Flagellin domain protein (ZMO0604), Zymomonas mobilis

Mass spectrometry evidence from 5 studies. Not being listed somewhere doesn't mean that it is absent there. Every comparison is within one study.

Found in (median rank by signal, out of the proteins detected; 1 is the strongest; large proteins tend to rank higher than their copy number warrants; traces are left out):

- cultured cells; no. 700 of 1500 (5 studies, 590 to 900)

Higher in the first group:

- sucrose-adapted growth vs glucose growth — extracellular fraction (culture supernatant) of Zymomonas mobilis ZM4 expressing Caulobacter crescentus glycosyl hydrolase GH3 — 1.5× (n=3)

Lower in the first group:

- cellobiose-adapted growth vs glucose growth — cell pellets of Zymomonas mobilis ZM4 expressing Caulobacter crescentus glycosyl hydrolase GH3 — 4.4× (n=3)
- sucrose-adapted growth vs glucose growth — cell pellets of Zymomonas mobilis ZM4 expressing Caulobacter crescentus glycosyl hydrolase GH3 — 1.9× (n=3)
- aerobic vs anaerobic growth, rich medium, growth phase — Zymomonas mobilis ZM4 cells grown in rich medium with glucose — 1.9× (n=3)
- aerobic vs anaerobic growth, rich medium, stationary phase — Zymomonas mobilis ZM4 cells grown in rich medium with glucose — 4.5× (n=3)
- ammonium-limited shift to N2 fixation (1 h) vs ammonium-replete control at 1 h — anaerobic minimal-medium cultures of Zymomonas mobilis ZM4 grown on glucose — 6.3× (n=2)
- ammonium-limited shift to N2 fixation (2 h) vs ammonium-replete control at 2 h — anaerobic minimal-medium cultures of Zymomonas mobilis ZM4 grown on glucose — 11× (n=2)
- 6 h vs first sample during ammonium-limited shift to N2 fixation — anaerobic minimal-medium cultures of Zymomonas mobilis ZM4 grown on glucose — 3.4× (n=3)
- 100% hydrolysate vs minimal medium — Zymomonas mobilis ZM4 cultures grown anaerobically — 2.5× (n=3)
- 0.15 M isobutanol vs untreated minimal medium — Zymomonas mobilis ZM4 cultures grown anaerobically — 2.4× (n=4)